# LOC123406977 (Dolichyl-diphosphooligosaccharide--protein glycosyltransferase 48 kDa subunit), Hordeum vulgare

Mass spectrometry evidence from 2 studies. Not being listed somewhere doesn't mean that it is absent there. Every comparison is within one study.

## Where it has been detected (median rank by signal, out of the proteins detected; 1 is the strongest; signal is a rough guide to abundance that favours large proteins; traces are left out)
- root tip — rank 810 of 3900 (1 study)
- root — rank 580 of 1900 (1 study)
- shoot — rank 630 of 1800 (1 study)

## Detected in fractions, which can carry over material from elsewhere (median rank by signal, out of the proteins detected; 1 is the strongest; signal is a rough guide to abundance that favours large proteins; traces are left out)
- root tip, chromosome-depleted fraction — rank 830 of 4200 (1 study)
- root tip, chromosomes — rank 910 of 3400 (1 study)